Lamtor3 (Ragulator complex protein LAMTOR3) in Mus musculus (entries 1 to 154 of 308)

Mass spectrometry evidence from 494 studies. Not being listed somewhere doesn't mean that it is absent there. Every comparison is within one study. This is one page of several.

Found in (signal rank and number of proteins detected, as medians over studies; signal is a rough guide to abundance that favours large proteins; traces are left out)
liver-recruited macrophages: #220 of 4600 (1 study)
oocytes and preimplantation embryos: #250 of 2600 (1 study)
splenic red pulp macrophages: #480 of 6400 (1 study)
monocytic MDSCs: #300 of 1900 (1 study)
alveolar macrophages: #530 of 4000 (1 study)
peritoneal macrophages: #720 of 6800 (1 study)
Hoxb8-derived macrophages: #630 of 5100 (2 studies, 400 to 860)
3T3-L1 adipocytes: #570 of 3000 (1 study)
small cell lung cancer cells: #820 of 5700 (1 study)
skeletal muscle fibers: #480 of 1800 (1 study)
cultured microglia: #930 of 7000 (1 study)
metaphase II oocytes: #550 of 1600 (1 study)
calvarial osteoblasts: #950 of 4800 (1 study)
spinal cord macrophages: #1300 of 8400 (1 study)
bone marrow-derived macrophages: #1000 of 5100 (9 studies, middle half 740 to 1500)
immortalized bone marrow-derived macrophages: #960 of 4400 (5 studies, 410 to 3400)
bone marrow-derived macrophages (Mus musculus with Mycobacterium avium): #670 of 2100 (1 study)
osteoclasts: #880 of 3400 (1 study)
neural stem cells: #910 of 3700 (4 studies, 730 to 3000)
cortico-hippocampal neurons: #930 of 3800 (1 study)
cancer-associated fibroblasts: #1100 of 5500 (1 study)
neuroblastoma tumor: #1400 of 8200 (2 studies, 1100 to 1600)
preosteoclasts: #1100 of 5600 (1 study)
macrophages: #1100 of 5500 (2 studies, 320 to 1900)
pelvis: #1200 of 6100 (1 study)
calvaria: #1100 of 4600 (1 study)
femur: #1300 of 6200 (1 study)
hematopoietic progenitor cells: #1300 of 6600 (1 study)
Hepa 1-6 cells: #1300 of 6100 (2 studies, 1100 to 1500)
epididymal white adipose tissue: #1300 of 5500 (4 studies, 900 to 1700)
Neuro-2a cells: #1000 of 3500 (3 studies, 400 to 2200)
astrocytes: #1400 of 6800 (2 studies, 990 to 1900)
pericytes: #1300 of 5000 (1 study)
cortical cultures: #1200 of 4200 (1 study)
cardiomyocytes: #1300 of 5500 (3 studies, 860 to 3400)
microglia: #1400 of 6100 (8 studies, middle half 1100 to 1800)
cortical cultures (Mus musculus with Human alphaherpesvirus 1): #1200 of 4100 (1 study)
mixed forebrain culture: #1100 of 3300 (1 study)
embryonic cerebral cortex: #1500 of 6200 (2 studies, 680 to 2400)
iKras PDAC cells: #1400 of 5100 (1 study)
oocytes: #1000 of 2800 (6 studies, 940 to 3600)
visceral adipose tissue: #1600 of 6300 (2 studies, 1200 to 1900)
lymph node fibroblastic reticular cells: #1000 of 2800 (1 study)
2-cell embryo: #870 of 1800 (2 studies, 710 to 1000)
forearm bone: #1600 of 6400 (1 study)
hepatocytes: #1300 of 4200 (2 studies, 1000 to 1600)
gonadal white adipocytes: #1800 of 7600 (1 study)
subcutaneous adipose tissue: #1600 of 6200 (2 studies, 1500 to 1700)
kidney medullary cells: #1300 of 4200 (1 study)
1-cell embryo: #930 of 2000 (2 studies, 650 to 1200)
GT1-7 cells: #1300 of 3700 (1 study)
full-grown oocytes: #1200 of 3400 (1 study)
soleus muscle: #1500 of 4800 (5 studies, 1200 to 1700)
AML12 cells: #1600 of 5800 (2 studies, 1300 to 1900)
Y1 cells: #1300 of 3400 (1 study)
C2C12 cells: #1700 of 6100 (2 studies, 580 to 2800)
germinal vesicle oocytes: #1300 of 3800 (2 studies, 800 to 1900)
brain endothelial cells: #1500 of 4900 (4 studies, 1200 to 2000)
gonadal adipose tissue: #1800 of 6400 (1 study)
marginal zone B cells: #1500 of 4900 (1 study)
splenic marginal zone B cells: #1600 of 4900 (1 study)
heart infarct border zone: #1200 of 2900 (1 study)
NIH-3T3 cells: #1700 of 5300 (6 studies, 1400 to 3700)
cerebellum: #1800 of 6500 (4 studies, 1000 to 2600)
blastocyst: #1500 of 4400 (3 studies, 1400 to 4000)
lung: #1800 of 6000 (14 studies, middle half 1600 to 2400)
bone marrow: #2000 of 7600 (2 studies, 1600 to 2400)
left ventricle: #1600 of 4800 (5 studies, 1200 to 2800)
blood progenitor cells: #2100 of 8300 (1 study)
spleen: #2000 of 7000 (10 studies, middle half 1500 to 2600)
bone marrow monocytes: #1500 of 4100 (1 study)
BV-2 cells: #1800 of 6100 (4 studies, 1100 to 2700)
spinal cord stem cell cultures: #2100 of 7700 (1 study)
pancreatic cancer cells: #2000 of 7100 (1 study)
thymus: #2100 of 7800 (3 studies, 2000 to 3700)
cochlea: #860 of 1300 (1 study)
rectus femoris muscle: #1300 of 2700 (1 study)
bone marrow neutrophils: #1600 of 4100 (2 studies, 1200 to 1900)
glomeruli: #2400 of 9700 (1 study)
lung neutrophils: #1600 of 4200 (1 study)
hippocampal neurons: #2100 of 7300 (2 studies)
blood myeloid cells: #1900 of 6000 (1 study)
gastrocnemius muscle: #1600 of 4100 (3 studies, 1500 to 2700)
intestinal organoids: #1800 of 5300 (2 studies, 1400 to 2200)
kidney tubules: #1900 of 6100 (2 studies, 1800 to 2100)
nucleus accumbens: #1800 of 5400 (1 study)
pre-B cells: #1400 of 3000 (2 studies, 840 to 1900)
granulosa cells: #1400 of 3200 (1 study)
embryonic fibroblasts: #2000 of 6400 (21 studies, middle half 1500 to 2800)
LM3 cells: #1900 of 5800 (1 study)
natural killer cells: #1700 of 4600 (2 studies, 1200 to 2200)
γδT17 cells: #2000 of 6100 (1 study)
right ventricle: #1800 of 4900 (3 studies, 1200 to 2800)
kidney: #2000 of 5900 (16 studies, middle half 1700 to 2500)
pancreatic beta cells: #1300 of 2700 (2 studies, 560 to 2100)
testis: #2300 of 7800 (4 studies, 1600 to 2900)
tendon: #1600 of 3600 (1 study)
BMA3.1A7 cells: #1900 of 5500 (1 study)
AML cells: #2000 of 5600 (1 study)
synovial fluid cells: #1500 of 3100 (1 study)
CD8+ T cells: #2200 of 6700 (12 studies, middle half 1900 to 3000)
C2C12 myotubes: #1600 of 3800 (3 studies, 1300 to 2000)
brown adipose tissue: #1800 of 4700 (7 studies, 1000 to 2900)
CD4+ T cells: #2100 of 6100 (5 studies, 1000 to 4400)
large intestine: #2300 of 7300 (1 study)
subcutaneous white adipose tissue: #2100 of 6100 (3 studies, 1700 to 3200)
E0771 cells: #2100 of 6000 (1 study)
heart left ventricle: #1600 of 3500 (4 studies, 1300 to 3400)
spermatocytes: #2300 of 7000 (1 study)
spleen T cells: #1600 of 3300 (1 study)
mast cells: #2300 of 6600 (1 study)
MutuDC cells: #2200 of 6400 (1 study)
skin: #2100 of 5500 (2 studies, 1900 to 2300)
morula: #1100 of 1600 (1 study)
heart: #1900 of 4500 (18 studies, middle half 1500 to 2300)
retina: #2100 of 5400 (4 studies, 1800 to 2600)
colon: #2100 of 5700 (6 studies, 1500 to 3200)
bone marrow inflammatory monocytes: #2300 of 6700 (1 study)
RAW264.7 cells (Mus musculus with Streptococcus suis): #1500 of 2800 (1 study)
IMG microglial cells: #2500 of 7700 (2 studies, 1500 to 3600)
right atrium: #2200 of 5500 (2 studies, 1800 to 2600)
muscle: #1700 of 3500 (1 study)
cerebral cortex: #2400 of 6500 (8 studies, middle half 2100 to 2800)
CT26 cells: #1300 of 2100 (1 study)
cortical thymic epithelial cells: #1600 of 2900 (1 study)
RAW264.7 cells: #2100 of 5100 (4 studies, 710 to 2600)
hypothalamus: #2500 of 7100 (3 studies, 1100 to 3900)
reticulocytes: #1300 of 1900 (1 study)
fetal liver HSPCs: #1800 of 3800 (1 study)
nucleus pulposus: #2000 of 4300 (1 study)
pulmonary artery smooth muscle cells: #1400 of 2200 (1 study)
muscle-tendon junction: #1800 of 3400 (1 study)
immortalized macrophages: #2100 of 4900 (1 study)
spinal cord: #1800 of 3500 (3 studies, 1800 to 5000)
pluripotent stem cells: #2600 of 7000 (1 study)
brain: #2400 of 5900 (27 studies, middle half 1500 to 3000)
T cells: #2700 of 7400 (1 study)
bEnd.3 cells: #2300 of 5300 (2 studies)
cardiac outflow tract: #2500 of 6200 (1 study)
primary myoblasts: #2200 of 5000 (2 studies, 2100 to 2300)
left atrium: #2300 of 5300 (2 studies, 2000 to 2500)
reprogrammed hepatocytes: #1900 of 3800 (1 study)
activated B cells: #2800 of 7800 (2 studies, 2400 to 3200)
embryonic stem cells: #2300 of 5100 (18 studies, middle half 1700 to 2500)
small intestine: #2500 of 6000 (2 studies, 2100 to 2900)
primary neurons: #3100 of 9200 (1 study)
dorsal root ganglion: #2900 of 7900 (3 studies, 2800 to 4500)
distal colon: #2600 of 6000 (1 study)
pancreatic islets: #2900 of 7200 (4 studies, 1400 to 4100)
Pfa1 embryonic fibroblasts: #1800 of 2800 (1 study)
late 2-cell embryo: #2500 of 5200 (2 studies, 1800 to 3100)
4-cell embryo: #2100 of 3600 (2 studies, 1000 to 3100)
skeletal muscle: #2100 of 3800 (9 studies, middle half 1900 to 2300)
hippocampus: #2500 of 5300 (19 studies, middle half 2100 to 2900)